Magt1 Dolichyl-diphosphooligosaccharide--protein glycosyltransferase subunit MAGT1 in Rattus norvegicus

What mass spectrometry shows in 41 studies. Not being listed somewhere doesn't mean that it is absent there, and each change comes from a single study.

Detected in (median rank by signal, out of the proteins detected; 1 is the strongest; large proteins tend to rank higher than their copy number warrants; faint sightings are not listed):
  submandibular gland | rank 490 of 4700 (1 study)
  kidney tubules | rank 1000 of 5900 (1 study)
  glomerulus | rank 1100 of 6200 (1 study)
  muscle | rank 600 of 1400 (1 study)
  prostate | rank 1200 of 3900 (1 study)
  primary hepatocytes | rank 950 of 2200 (1 study)
  liver | rank 1300 of 3500 (9 studies, middle half 1100 to 1800)
  Sertoli cells | rank 1500 of 4400 (1 study)
  skeletal muscle | rank 1500 of 3400 (1 study)
  testis | rank 1400 of 2900 (3 studies, 730 to 2800)
  kidney | rank 1900 of 5100 (5 studies, 1400 to 2100)
  spermatocytes | rank 1800 of 4300 (1 study)
  spermatids | rank 1800 of 4200 (1 study)
  cultured neuronal cells | rank 2400 of 6300 (1 study)
  NR8383 cells | rank 2400 of 6000 (1 study)
  heart | rank 2300 of 5500 (4 studies, 2000 to 2800)
  lung | rank 2800 of 7600 (2 studies, 1700 to 3800)
  bone marrow mesenchymal stromal cells | rank 2800 of 7300 (1 study)
  INS-1E cells | rank 3500 of 10000 (1 study)
  atrial cardiomyocytes | rank 2500 of 4400 (1 study)
  heart left ventricle | rank 2300 of 3600 (2 studies)
  thymus | rank 2600 of 3800 (1 study)
  trigeminal ganglion | rank 2900 of 4800 (1 study)
  primitive heart tube | rank 3600 of 7100 (1 study)
  left atrium | rank 3300 of 5600 (1 study)
  cardiomyocytes | rank 3400 of 5500 (1 study)
  left ventricle | rank 3500 of 5400 (1 study)
  spinal cord | rank 3900 of 6600 (3 studies, 2300 to 4600)
  right ventricle | rank 3600 of 5300 (1 study)
  heart primordium | rank 4400 of 7200 (1 study)
  neurointermediate lobe of pituitary | rank 4700 of 7800 (1 study)

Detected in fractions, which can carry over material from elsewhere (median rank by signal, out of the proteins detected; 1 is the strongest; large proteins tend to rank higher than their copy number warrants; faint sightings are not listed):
  liver, microsomes | rank 1100 of 5400 (1 study)
  INS-1E cells, membranes | rank 1600 of 9300 (1 study)

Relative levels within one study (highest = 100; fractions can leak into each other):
  testis 100, liver 43, skeletal muscle 19, kidney 17, down to lung 15
  skeletal muscle 100, lung 88, kidney 82, testis 44
  fractions of INS-1E cells: membranes 100, whole 35, nucleus 17

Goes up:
  angiotumoroids of primary rat breast tumor cells co-cultured with adipose-derived microvascular fragments in low-attachment culture vs spheroids of primary rat breast tumor cells grown in low-attachment culture; angiotumoroid (tumor cells plus microvascular fragments) vs tumor cell spheroid: 1.9-fold (n=4)
  hippocampus of 8.5-month-old male rats; NHE6 knockout vs wild type: 1.4-fold (n=7)

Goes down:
  rat INS-1E insulinoma cells; thapsigargin 200 nM (24 h) vs untreated: 1.3-fold (n=2)
  membrane-enriched fraction of rat L6 myoblast cell line differentiated into myotubes; 3 days of differentiation vs undifferentiated myoblasts: 1.3-fold (n=3)
  membrane-enriched fraction of rat L6 myoblast cell line differentiated into myotubes; 7-day myotubes vs undifferentiated myoblasts: 1.8-fold (n=3)

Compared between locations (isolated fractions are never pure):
  Rattus norvegicus INS-1E cells; membrane fraction vs total lysate: 2.3-fold higher (n=3)
  Rattus norvegicus INS-1E cells; nucleus vs total lysate: 2.1-fold lower (n=3)
  Rattus norvegicus; liver vs brain: 7.6-fold higher (n=8, technical repeats)
  Rattus norvegicus; testis vs kidney: 1.8-fold lower (n=4)